APX6 – Probable L-ascorbate peroxidase 6, chloroplastic/mitochondrial, Oryza sativa

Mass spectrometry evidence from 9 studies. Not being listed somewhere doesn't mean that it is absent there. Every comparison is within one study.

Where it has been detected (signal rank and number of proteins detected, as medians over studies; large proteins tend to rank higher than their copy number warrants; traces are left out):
- cultured cells: no. 210 of 1900 (1 study)
- shoot: no. 450 of 4300 (1 study)
- shoot (Oryza sativa with Rhizoctonia solani): no. 490 of 4300 (1 study)
- leaf: no. 770 of 6200 (5 studies, 390 to 4800)
- seedling: no. 1000 of 4200 (1 study)
- anther: no. 1000 of 1600 (1 study)
- seed: no. 3400 of 6000 (1 study)